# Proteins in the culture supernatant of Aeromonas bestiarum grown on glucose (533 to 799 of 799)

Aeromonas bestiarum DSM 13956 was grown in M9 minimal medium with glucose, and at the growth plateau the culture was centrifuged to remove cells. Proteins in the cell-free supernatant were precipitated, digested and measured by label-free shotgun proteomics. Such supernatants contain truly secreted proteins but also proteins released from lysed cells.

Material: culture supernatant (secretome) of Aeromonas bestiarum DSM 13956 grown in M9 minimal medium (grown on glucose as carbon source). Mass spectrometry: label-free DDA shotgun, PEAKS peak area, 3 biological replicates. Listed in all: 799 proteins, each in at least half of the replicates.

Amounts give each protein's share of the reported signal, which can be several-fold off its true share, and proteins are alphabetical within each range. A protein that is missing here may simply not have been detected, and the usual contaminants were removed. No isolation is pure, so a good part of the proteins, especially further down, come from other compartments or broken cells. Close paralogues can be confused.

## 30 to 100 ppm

| gene name | description |
| --- | --- |
| arcC | Carbamate kinase |
| arnC | Undecaprenyl-phosphate 4-deoxy-4-formamido-L-arabinose transferase |
| aroB | 3-dehydroquinate synthase |
| bamB | Outer membrane protein assembly factor BamB |
| bioD | ATP-dependent dethiobiotin synthetase BioD |
| cheB | Protein-glutamate methylesterase/protein-glutamine glutaminase |
| CK910_00050 | MliC domain-containing protein |
| CK910_00625 | Pullulanase |
| CK910_01015 | L-aspartate oxidase |
| CK910_01275 | Uncharacterized protein |
| CK910_01415 | DUF4432 domain-containing protein |
| CK910_02210 | X-Pro aminopeptidase |
| CK910_02885 | Methionine synthase |
| CK910_03850 | Aldehyde dehydrogenase PuuC |
| CK910_03910 | Uncharacterized protein |
| CK910_04560 | Efflux transporter periplasmic adaptor subunit |
| CK910_04630 | Heat-shock protein IbpA |
| CK910_04975 | Delta-aminolevulinic acid dehydratase |
| CK910_05455 | YicC family protein |
| CK910_05565 | Porin OmpA |
| CK910_05625 | DUF5610 domain-containing protein |
| CK910_07040 | Phospholipid-binding protein MlaC |
| CK910_07230 | LppC family lipoprotein |
| CK910_08195 | Aspartokinase |
| CK910_08705 | Chemotaxis protein CheX |
| CK910_08805 | Transporter |
| CK910_09280 | YtfJ family protein |
| CK910_09670 | Alpha/beta hydrolase |
| CK910_09795 | Methyl-accepting chemotaxis protein |
| CK910_10145 | Molybdopterin adenylyltransferase |
| CK910_10195 | Sulfite reductase |
| CK910_10260 | Putative NAD(P)H nitroreductase |
| CK910_10575 | Uncharacterized protein |
| CK910_10655 | L D-transpeptidase |
| CK910_10980 | Chemotaxis protein |
| CK910_11130 | Succinyldiaminopimelate aminotransferase |
| CK910_11345 | Hemerythrin |
| CK910_11505 | Aspartate aminotransferase |
| CK910_11520 | YciK family oxidoreductase |
| CK910_12040 | Gamma-glutamylputrescine oxidoreductase |
| CK910_12105 | Usp domain-containing protein |
| CK910_12415 | Type 1 glutamine amidotransferase |
| CK910_12420 | Anthranilate synthase component 1 |
| CK910_12430 | Threonylcarbamoyl-AMP synthase |
| CK910_12730 | Flagellar hook protein FlgE |
| CK910_12785 | Glycine cleavage system transcriptional repressor |
| CK910_12895 | Uncharacterized protein |
| CK910_13410 | Cytochrome c-553 |
| CK910_13775 | Uncharacterized protein |
| CK910_13850 | DedD protein |
| CK910_14190 | Homogentisate 1 2-dioxygenase |
| CK910_14195 | 2-keto-4-pentenoate hydratase |
| CK910_14745 | Penicillin-binding protein activator LpoB |
| CK910_14885 | Uncharacterized protein |
| CK910_15000 | Uncharacterized protein |
| CK910_15145 | ATP-dependent Clp protease ATP-binding subunit ClpA |
| CK910_15580 | Methionine gamma-lyase |
| CK910_15720 | Glycerol-3-phosphate dehydrogenase |
| CK910_15855 | UPF0229 protein CK910_15855 |
| CK910_16525 | Universal stress protein UspE |
| CK910_16590 | Carboxy terminal-processing peptidase |
| CK910_16595 | Aminopeptidase N |
| CK910_16695 | Uncharacterized protein |
| CK910_16985 | Nucleoid-associated protein CK910_16985 |
| CK910_17325 | Acetyl-CoA C-acyltransferase |
| CK910_17895 | ABC-F family ATPase |
| CK910_18195 | Uncharacterized protein |
| CK910_18915 | LemA family protein |
| CK910_19075 | Helix-turn-helix domain-containing protein |
| CK910_19585 | ABC transporter ATP-binding protein |
| CK910_19670 | Glycerophosphodiester phosphodiesterase |
| CK910_19975 | Molybdopterin molybdenumtransferase |
| CK910_20070 | Two-component system response regulator NarL |
| CK910_20170 | LacI/PurR family transcriptional regulator |
| CK910_20485 | DUF465 domain-containing protein |
| CK910_20675 | L-threonine dehydrogenase |
| CK910_21360 | Transcriptional regulator HexR |
| CK910_21550 | CbbBc protein |
| CK910_21685 | Thioredoxin |
| CK910_22180 | Anaerobic ribonucleoside-triphosphate reductase |
| CK910_22545 | AMP nucleosidase |
| CK910_23095 | Thioredoxin domain-containing protein |
| CK910_23305 | Metal-dependent carboxypeptidase |
| CK910_23410 | Cysteine desulfurase-like protein |
| CK910_23475 | Tim44 domain-containing protein |
| cysD | Sulfate adenylyltransferase subunit 2 |
| cysI | Sulfite reductase |
| deoB | Phosphopentomutase |
| der |  |
| fabZ | 3-hydroxyacyl-[acyl-carrier-protein] dehydratase FabZ |
| fbp | Fructose-1 6-bisphosphatase class 1 |
| ftsY | Signal recognition particle receptor FtsY |
| galU | UTP--glucose-1-phosphate uridylyltransferase |
| glgB | 1 4-alpha-glucan branching enzyme GlgB |
| gloA | Aldoketomutase |
| glpX | Fructose-1 6-bisphosphatase |
| glyQ | Glycine--tRNA ligase alpha subunit |
| gspD | Type II secretion system protein GspD |
| guaA | GMP synthase [glutamine-hydrolyzing] |
| hisC | Histidinol-phosphate aminotransferase |
| hisD | Histidinol dehydrogenase |
| hisI | Histidine biosynthesis bifunctional protein HisIE |
| hslO | 33 kDa chaperonin |
| ihfA | Integration host factor subunit alpha |
| ihfB | Integration host factor subunit beta |
| infA | Translation initiation factor IF-1 |
| ispG | 4-hydroxy-3-methylbut-2-en-1-yl diphosphate synthase (flavodoxin) |
| lepA | Elongation factor 4 |
| lolA | Outer-membrane lipoprotein carrier protein |
| lysA | Diaminopimelate decarboxylase |
| map | Methionine aminopeptidase |
| metB | O-succinylhomoserine (Thiol)-lyase |
| mlaD | Outer membrane lipid asymmetry maintenance protein MlaD |
| mnmA | tRNA-specific 2-thiouridylase MnmA |
| nfuA | Fe/S biogenesis protein NfuA |
| nuoC | NADH-quinone oxidoreductase subunit C/D |
| prpB | 2-methylisocitrate lyase |
| purT | Formate-dependent phosphoribosylglycinamide formyltransferase |
| purU | Formyltetrahydrofolate deformylase |
| rdgC | Recombination-associated protein RdgC |
| rlmB | 23S rRNA (guanosine-2'-O-)-methyltransferase RlmB |
| rmf | Ribosome modulation factor |
| thiG | Thiazole synthase |
| tnaA | Tryptophanase |
| torD | Chaperone protein TorD |
| trpD | Anthranilate phosphoribosyltransferase |
| zipA | Cell division protein ZipA |

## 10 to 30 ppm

| gene name | protein name |
| --- | --- |
| alr | Broad specificity amino-acid racemase |
| astE | Succinylglutamate desuccinylase |
| bamD | Outer membrane protein assembly factor BamD |
| cbl | Transcriptional regulator Cbl |
| ccoG | Cytochrome c oxidase accessory protein CcoG |
| CK910_00045 | DUF4136 domain-containing protein |
| CK910_00110 | Ligand-gated channel protein |
| CK910_00455 | Uncharacterized protein |
| CK910_00505 | Thioredoxin peroxidase |
| CK910_00720 | Neutral metalloproteinase |
| CK910_00815 | Glutamyl-tRNA amidotransferase |
| CK910_00890 | GTP diphosphokinase |
| CK910_01085 | Sugar kinase |
| CK910_01455 | Ferredoxin--NADP reductase |
| CK910_01975 | Sulfate ABC transporter ATP-binding protein |
| CK910_02230 | Bifunctional 2' 3'-cyclic-nucleotide 2'-phosphodiesterase/3'-nucleotidase |
| CK910_02530 | Dipeptidase |
| CK910_02580 | Lrp/AsnC family transcriptional regulator |
| CK910_03015 | dTTP/UTP pyrophosphatase |
| CK910_03065 | MSHA biogenesis protein MshB |
| CK910_03095 | Pilus (MSHA type) biogenesis protein MshL |
| CK910_03310 | Oligopeptidase B |
| CK910_03650 | GNAT family N-acetyltransferase |
| CK910_04395 | Ferritin |
| CK910_05855 | Glutamine synthetase |
| CK910_05860 | Aspartate aminotransferase family protein |
| CK910_06200 | Pseudouridine synthase |
| CK910_06760 | Ligand-gated channel protein |
| CK910_07100 | Nucleotide-binding protein CK910_07100 |
| CK910_08675 | Sigma D regulator |
| CK910_08770 | DUF4426 domain-containing protein |
| CK910_09520 | AAA family ATPase |
| CK910_10820 | PhoH family protein |
| CK910_11080 | Cell division protein DamX |
| CK910_12250 | Efflux transporter periplasmic adaptor subunit |
| CK910_12680 | Peptide ABC transporter substrate-binding protein |
| CK910_12760 | Flagellar hook-associated protein 1 |
| CK910_13060 | Two-component system response regulator UvrY |
| CK910_14990 | Type VI secretion system tip protein VgrG |
| CK910_15045 | Type VI secretion system lipoprotein TssJ |
| CK910_15070 | Type VI secretion system-associated protein TagO |
| CK910_15085 | Uncharacterized protein |
| CK910_15095 | Type VI secretion system tip protein VgrG |
| CK910_15165 | Rick_17kDa_Anti domain-containing protein |
| CK910_15560 | 30S ribosomal protein S12 methylthiotransferase accessory protein YcaO |
| CK910_15960 | Class I poly(R)-hydroxyalkanoic acid synthase |
| CK910_16035 | ATP-dependent RNA helicase RhlE |
| CK910_16145 | Peptidase M17 |
| CK910_16375 | Ribonucleoside-diphosphate reductase |
| CK910_17455 | Riboflavin synthase |
| CK910_18150 | ABC transporter substrate-binding protein |
| CK910_18965 | NADH-quinone oxidoreductase subunit F |
| CK910_19080 | Type IV pilus biogenesis/stability protein PilW |
| CK910_19555 | Putative beta-barrel assembly-enhancing protease |
| CK910_19605 | Nucleoid-associated protein YejK |
| CK910_19615 | Alkaline phosphatase |
| CK910_19695 | Aquaporin family protein |
| CK910_19845 | Glutamate dehydrogenase |
| CK910_20310 | Flavodoxin |
| CK910_20390 | ATP-dependent Zn protease |
| CK910_20480 | Uncharacterized protein |
| CK910_20510 | Flavodoxin |
| CK910_21040 | Uncharacterized protein |
| CK910_21045 | SAM-dependent methyltransferase |
| CK910_21935 | Uncharacterized protein |
| CK910_22260 | Glutathione S-transferase |
| CK910_22725 | Type VI secretion system tip protein VgrG |
| dapB | 4-hydroxy-tetrahydrodipicolinate reductase |
| dksA | RNA polymerase-binding transcription factor DksA |
| fabH | 3-oxoacyl-[acyl-carrier-protein] synthase 3 |
| fadE | Acyl-coenzyme A dehydrogenase |
| fadH | NADPH-dependent 2 4-dienoyl-CoA reductase |
| ffh | Signal recognition particle protein |
| folE | GTP cyclohydrolase 1 |
| frsA | Esterase FrsA |
| gabD | Succinate-semialdehyde dehydrogenase (NADP(+)) |
| glmS | Glutamine--fructose-6-phosphate aminotransferase [isomerizing] |
| glpC | Anaerobic glycerol-3-phosphate dehydrogenase subunit C |
| gpt | Xanthine-guanine phosphoribosyltransferase |
| gshA | Glutamate--cysteine ligase |
| htpX | Protease HtpX |
| hutH | Histidine ammonia-lyase |
| hutX | Heme utilization cystosolic carrier protein HutX |
| lptD | LPS-assembly protein LptD |
| menB | 1 4-dihydroxy-2-naphthoyl-CoA synthase |
| minC | Probable septum site-determining protein MinC |
| mmsA | Methylmalonate-semialdehyde dehydrogenase (CoA acylating) |
| mpl | UDP-N-acetylmuramate--L-alanyl-gamma-D-glutamyl-meso-2 6-diaminoheptandioate ligase |
| murF | UDP-N-acetylmuramoyl-tripeptide--D-alanyl-D-alanine ligase |
| nadE | Glutamine-dependent NAD(+) synthetase |
| nagB | Glucosamine-6-phosphate deaminase |
| nuoI | NADH-quinone oxidoreductase subunit I |
| oppD | ABC transporter ATP-binding protein |
| pcnB | Poly(A) polymerase I |
| proC | Pyrroline-5-carboxylate reductase |
| pyrE | Orotate phosphoribosyltransferase |
| rhlE | ATP-dependent RNA helicase RhlE |
| ribA | GTP cyclohydrolase-2 |
| seqA | Negative modulator of initiation of replication |
| thyA | Thymidylate synthase |

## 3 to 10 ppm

| gene | protein |
| --- | --- |
| astA | Arginine N-succinyltransferase |
| CK910_01100 | Bifunctional protein PutA |
| CK910_05845 | Uncharacterized protein |
| CK910_06305 | DNA-binding response regulator |
| CK910_06320 | Trimethylamine-N-oxide reductase |
| CK910_06945 | Methyl-accepting chemotaxis protein |
| CK910_07055 | Phospholipid ABC transporter ATP-binding protein MlaF |
| CK910_07585 | L-asparaginase 2 |
| CK910_08975 | Putative glucose-6-phosphate 1-epimerase |
| CK910_09575 | Putative transport protein CK910_09575 |
| CK910_10675 | Peptidase C69 |
| CK910_11640 | Molybdopterin molybdenumtransferase |
| CK910_12710 | Protein-glutamate O-methyltransferase |
| CK910_15600 | Beta-ketoacyl-ACP reductase |
| CK910_17800 | Acyl-CoA dehydrogenase |
| CK910_17810 | Acyl-CoA dehydrogenase |
| CK910_18070 | Chemotaxis protein |
| CK910_18880 | Low-specificity L-threonine aldolase |
| CK910_19210 | Alkyl hydroperoxide reductase subunit F |
| CK910_19965 | Chemotaxis protein |
| CK910_20115 | Phosphodiesterase |
| CK910_20395 | Gonadoliberin III |
| CK910_21255 | Uncharacterized protein |
| CK910_21730 | Alpha-amylase |
| cmk | Cytidylate kinase |
| coaBC | Coenzyme A biosynthesis bifunctional protein CoaBC |
| glk | Glucokinase |
| guaC | GMP reductase |
| hemN | Coproporphyrinogen-III oxidase |
| ligA | DNA ligase |
| obgE |  |
| ppk2 | Polyphosphate kinase 2 |
| purN | Phosphoribosylglycinamide formyltransferase |
| rsmA | Ribosomal RNA small subunit methyltransferase A |
| tdh | L-threonine 3-dehydrogenase |
| ubiE | Ubiquinone/menaquinone biosynthesis C-methyltransferase UbiE |
| ubiU | Ubiquinone biosynthesis protein UbiU |

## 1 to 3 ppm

| gene | description |
| --- | --- |
| CK910_04445 | Diguanylate cyclase |
| CK910_16190 | Chromosome partition protein MukB |
| CK910_19380 | Alpha-2-macroglobulin |